CUL4A (Uncharacterized protein), Equus caballus [ENSECAP00000016997]

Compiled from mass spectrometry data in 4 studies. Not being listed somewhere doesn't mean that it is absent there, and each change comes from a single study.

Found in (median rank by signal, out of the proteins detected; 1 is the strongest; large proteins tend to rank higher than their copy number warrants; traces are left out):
- right atrium; rank 1600 of 4800 (1 study)
- right ventricle; rank 1600 of 4600 (1 study)
- left ventricle; rank 1800 of 3600 (2 studies, 1700 to 1800)
- left atrium; rank 1700 of 3100 (3 studies, 1300 to 2000)
- myofibroblasts; rank 2000 of 3200 (1 study)